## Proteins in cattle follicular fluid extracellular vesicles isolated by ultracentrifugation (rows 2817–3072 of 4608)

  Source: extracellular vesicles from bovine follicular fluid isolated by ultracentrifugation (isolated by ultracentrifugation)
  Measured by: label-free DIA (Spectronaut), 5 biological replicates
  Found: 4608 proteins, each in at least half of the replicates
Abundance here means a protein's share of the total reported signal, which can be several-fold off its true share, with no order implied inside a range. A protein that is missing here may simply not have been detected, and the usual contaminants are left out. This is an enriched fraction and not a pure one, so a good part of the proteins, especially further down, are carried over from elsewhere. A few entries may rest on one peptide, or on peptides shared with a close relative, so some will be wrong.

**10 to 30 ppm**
Gene	Protein
A0A4W2IB21	Microtubule-associated protein 4
ABI2	Abl interactor 2
ACTN1	Actinin alpha 1
ADAMTS5	ADAM metallopeptidase with thrombospondin type 1 motif 5
ADGRE5	Adhesion G protein-coupled receptor E5
ADGRG2	Adhesion G protein-coupled receptor G2
AGRN	Agrin
AIDA	Axin interactor, dorsalization associated
AIFM1	Apoptosis inducing factor mitochondria associated 1
AKT1S1	AKT1 substrate 1
ANGPTL6	Angiopoietin like 6
AP5B1	Adaptor related protein complex 5 subunit beta 1
APLP2	Amyloid beta precursor like protein 2
ARHGAP10	Rho GTPase activating protein 10
ARHGAP17	Rho GTPase activating protein 17
ARID2	AT-rich interaction domain 2
ASAH1	N-acylsphingosine amidohydrolase 1
ASDURF	ASNSD1 upstream reading frame
ASL	Argininosuccinate lyase
ATG3	Ubiquitin-like-conjugating enzyme ATG3
ATP2B4	Calcium-transporting ATPase
ATP5PB	ATP synthase subunit b
ATP6V1C1	V-type proton ATPase subunit C
BDH2	3-hydroxybutyrate dehydrogenase 2
BECN1	Beclin-1
BET1L	Bet1 golgi vesicular membrane trafficking protein like
BYSL	Bystin like
C20H5orf51	F-box protein 4
CAPRIN2	Caprin family member 2
CASP6	Phospholipase A2 group XIIA
CCS	Superoxide dismutase copper chaperone
CD2AP	CD2 associated protein
CD99L2	CD99 molecule like 2
CDH13	Cadherin 13
CLASP1	Cytoplasmic linker associated protein 1
CLEC11A	C-type lectin domain containing 11A
CLIC4	Chloride intracellular channel protein
CLIP2	CAP-Gly domain containing linker protein 2
CMSS1	Cms1 ribosomal small subunit homolog
CNOT2	CCR4-NOT transcription complex subunit 2
COL14A1	Collagen type XIV alpha 1 chain
COL16A1	Collagen type XVI alpha 1 chain
COL21A1	Collagen type XXI alpha 1 chain
COMMD5	COMM domain-containing protein 5
COMMD9	COMM domain containing 9
CSNK1D	Casein kinase 1 delta
CTCF	CCCTC-binding factor
CTNNA2	Catenin alpha 2
CUX1	Homeobox protein cut-like
CYP20A1	Cytochrome P450 20A1
DAGLB	sn-1-specific diacylglycerol lipase
DDA1	DET1- and DDB1-associated protein 1
DDX20	RNA helicase
DDX42	RNA helicase
DHCR7	7-dehydrocholesterol reductase
DHDH	Dihydrodiol dehydrogenase
DIS3L2	DIS3-like exonuclease 2
DLST	Dihydrolipoyllysine-residue succinyltransferase component of 2-oxoglutarate dehydrogenase complex, mitochondrial
DMXL2	Dmx like 2
DNAJB11	DnaJ heat shock protein family (Hsp40) member B11
DNAJC5	TPD52 like 2
DNAJC8	DnaJ heat shock protein family (Hsp40) member C8
DOCK6	Dedicator of cytokinesis 6
DPP3	Dipeptidyl peptidase 3
DPY19L1	Dpy-19 like C-mannosyltransferase 1
DUSP28	Dual specificity phosphatase 28
EML3	EMAP like 3
ENTPD1	Ectonucleoside triphosphate diphosphohydrolase 1
EPB41	Protein 4.1
EPG5	Ectopic P-granules autophagy protein 5 homolog
EXOC6	Exocyst complex component
EXOC7	Exocyst complex component 7
EXOSC2	Ribosomal RNA-processing protein 4
EXTL2	Exostosin like glycosyltransferase 2
F11R	Junctional adhesion molecule A
FAS	Tumor necrosis factor receptor superfamily member 6
FBLN7	Fibulin 7
FBXL8	F-box and leucine rich repeat protein 8
FBXO7	F-box protein 7
FERMT2	Fermitin family member 2
FOXP1	Forkhead box P1
FRYL	FRY like transcription coactivator
GAB1	GRB2 associated binding protein 1
GALNT1	Polypeptide N-acetylgalactosaminyltransferase
GBE1	1,4-alpha-glucan branching enzyme
GEMIN8	Gem nuclear organelle associated protein 8
GGA2	Glutamyl-tRNA synthetase 2, mitochondrial
GGPS1	Geranylgeranyl diphosphate synthase 1
GIPC1	GIPC PDZ domain containing family member 1
GOSR1	Golgi SNAP receptor complex member 1
GRAMD4	GRAM domain containing 4
GRHPR	Glyoxylate and hydroxypyruvate reductase
HACD3	Very-long-chain (3R)-3-hydroxyacyl-CoA dehydratase
HADH	Hydroxyacyl-CoA dehydrogenase
HBS1L	HBS1 like translational GTPase
HECTD3	HECT domain E3 ubiquitin protein ligase 3
HK2	hexokinase
HOOK3	Hook microtubule tethering protein 3
IFT57	Intraflagellar transport protein 57 homolog
IGDCC4	Immunoglobulin superfamily DCC subclass member 4
IK	IK cytokine
INTS10	Integrator complex subunit 10
ITPK1	Inositol-tetrakisphosphate 1-kinase
KIF15	Kinesin family member 15
KIF1C	Kinesin family member 1C
KTN1	Kinectin 1
KYAT3	Kynurenine aminotransferase 3
LLGL1	LLGL scribble cell polarity complex component 1
LOC113884309	Erlin
LOC113898356	Histone H4
LOC113900938	Cytochrome c oxidase subunit 5B, mitochondrial
LOC113901792	Beta-lactoglobulin
LOC113901898	Tetratricopeptide repeat protein 30
LOC113903400	Malignant T-cell-amplified sequence
LPCAT3	Lysophosphatidylcholine acyltransferase 3
LPP	LIM domain containing preferred translocation partner in lipoma
MAD1L1	Mitotic arrest deficient 1 like 1
MAP2K3	Mitogen-activated protein kinase kinase 3
MAP2K6	Mitogen-activated protein kinase kinase 6
MATN2	Matrilin 2
MDN1	Midasin
METTL1	tRNA (guanine-N(7)-)-methyltransferase
MORC2	MORC family CW-type zinc finger 2
MPG	DNA-3-methyladenine glycosylase II
MRTFB	Myocardin related transcription factor B
MTDH	Metadherin
MYDGF	Myeloid derived growth factor
NAGK	N-acetyl-D-glucosamine kinase
NCBP1	Nuclear cap binding protein subunit 1
NIBAN2	Niban apoptosis regulator 2
NIPBL	Nipped-B protein
NLE1	Notchless protein homolog 1
NOP2	NOP2 nucleolar protein
NOSTRIN	Nitric oxide synthase trafficking
NPEPL1	Aminopeptidase like 1
NSDHL	NAD(P) dependent steroid dehydrogenase-like
NUDCD2	NudC domain containing 2
NUF2	NUF2 component of NDC80 kinetochore complex
NUP205	Nucleoporin 205
NVL	Nuclear VCP like
NXF1	Nuclear RNA export factor 1
OAS1	2'-5' oligoadenylate synthase
OPA1	Dynamin-like 120 kDa protein, mitochondrial
P3H1	procollagen-proline 3-dioxygenase
PACC1	Proton-activated chloride channel
PAK1IP1	PAK1 interacting protein 1
PALD1	Phosphatase domain containing paladin 1
PARG	poly(ADP-ribose) glycohydrolase
PBRM1	Polybromo 1
PCGF2	Phosphatidylinositol-5-phosphate 4-kinase type 2 beta
PCK2	phosphoenolpyruvate carboxykinase (GTP)
PCYT1A	choline-phosphate cytidylyltransferase
PDCD10	Programmed cell death 10
PDE12	Phosphodiesterase 12
PDLIM4	PDZ and LIM domain 4
PDLIM5	PDZ and LIM domain 5
PEG10	Paternally expressed 10
PELO	Protein pelota homolog
PHF5A	PHD finger protein 5A
PHIP	Pleckstrin homology domain interacting protein
PHKB	Phosphorylase b kinase regulatory subunit
PHKG2	phosphorylase kinase
PIK3C3	Phosphatidylinositol 3-kinase catalytic subunit type 3
PLK1	Serine/threonine-protein kinase PLK
PLS3	Plastin 3
POLD1	DNA polymerase
POLR1B	DNA-directed RNA polymerase subunit beta
POP1	POP1 homolog, ribonuclease P/MRP subunit
PPP5C	Serine/threonine-protein phosphatase
PPP6C	Serine/threonine-protein phosphatase
PRMT9	Protein arginine methyltransferase 9
PRPF39	Pre-mRNA processing factor 39
PRRC2B	Proline rich coiled-coil 2B
PSAT1	Phosphoserine aminotransferase
PTBP3	Polypyrimidine tract binding protein 3
PTP4A2	Protein tyrosine phosphatase 4A2
PTPN1	Tyrosine-protein phosphatase non-receptor type
PUM2	Pumilio RNA binding family member 2
PYGM	Alpha-1,4 glucan phosphorylase
RAB1A	RAB1A, member RAS oncogene family
RAB23	RAB23, member RAS oncogene family
RAB9A	RAB9A, member RAS oncogene family
RALGAPB	Ral GTPase activating protein non-catalytic beta subunit
RANGAP1	Ran GTPase activating protein 1
RBM10	RNA binding motif protein 10
RBM17	Splicing factor 45
RBM6	RNA binding motif protein 6
RFC3	Replication factor C subunit 3
RICTOR	RPTOR independent companion of MTOR complex 2
RNF103	Charged multivesicular body protein 3
RNF31	RBR-type E3 ubiquitin transferase
RSU1	Ras suppressor protein 1
RWDD4	RWD domain containing 4
SAFB2	Scaffold attachment factor B2
SCYL2	SCY1 like pseudokinase 2
SEC31B	SEC31 homolog B, COPII coat complex component
SEH1L	SEH1 like nucleoporin
SEMA3A	Semaphorin 3A
SEMA4F	Ssemaphorin 4F
SENP3	SUMO specific peptidase 3
SFT2D3	Vesicle transport protein
SH3GLB1	Endophilin-B1
SIK2	non-specific serine/threonine protein kinase
SLC44A3	Choline transporter-like protein
SLC7A1	Solute carrier family 7 member 1
SNAP23	Synaptosomal-associated protein
SNW1	SNW domain-containing protein 1
SPCS1	Signal peptidase complex subunit 1
SREK1	Splicing regulatory glutamic acid and lysine rich protein 1
SRPRA	SRP receptor subunit alpha
SRRM2	Serine/arginine repetitive matrix 2
SRSF11	Serine and arginine rich splicing factor 11
STAG1	Cohesin subunit SA
STAT2	Signal transducer and activator of transcription
STAT3	Signal transducer and activator of transcription
STK25	Serine/threonine kinase 25
STRADA	STE20 related adaptor alpha
TANC1	Tetratricopeptide repeat, ankyrin repeat and coiled-coil containing 1
TAOK3	TAO kinase 3
TBC1D10A	TBC1 domain family member 10A
TBC1D5	TBC1 domain family member 5
TBC1D8	TBC1 domain family member 8
TDRD3	Tudor domain-containing protein 3
TFIP11	Tuftelin-interacting protein 11
TGFB1I1	Transforming growth factor beta-1-induced transcript 1 protein
THOC7	THO complex subunit 7 homolog
TIMP3	TIMP metallopeptidase inhibitor 3
TMEM263	Transmembrane protein 263
TOR1AIP1	Torsin 1A interacting protein 1
TPRG1L	Tumor protein p63 regulated 1 like
TRAF6	TNF receptor-associated factor
TRAPPC9	Trafficking protein particle complex 9
TRIM21	RING-type E3 ubiquitin transferase
TRIM47	Tripartite motif containing 47
TRIP6	Thyroid hormone receptor interactor 6
TRMT61A	tRNA (adenine(58)-N(1))-methyltransferase catalytic subunit TRMT61A
TSKU	Tsukushi, small leucine rich proteoglycan
TTC5	Tetratricopeptide repeat domain 5
TUBGCP5	Gamma-tubulin complex component
UBAP2L	Ubiquitin associated protein 2 like
UBE2L3	Ubiquitin conjugating enzyme E2 L3
UBE2V1	Ubiquitin conjugating enzyme E2 V1
UBE3C	HECT-type E3 ubiquitin transferase
UBR1	E3 ubiquitin-protein ligase
UBR5	Ubiquitin protein ligase E3 component n-recognin 5
UFD1	Ubiquitin recognition factor in ER associated degradation 1
UNC45A	RCC1 domain containing 1
URI1	URI1 prefoldin like chaperone
USP46	Ubiquitin specific peptidase 46
USP48	ubiquitinyl hydrolase 1
VEGFA	Vascular permeability factor
WDR13	WD repeat domain 13
WDR19	WD repeat domain 19
WDR70	WD repeat domain 70
XPOT	Exportin-T
ZFYVE1	Zinc finger FYVE-type containing 1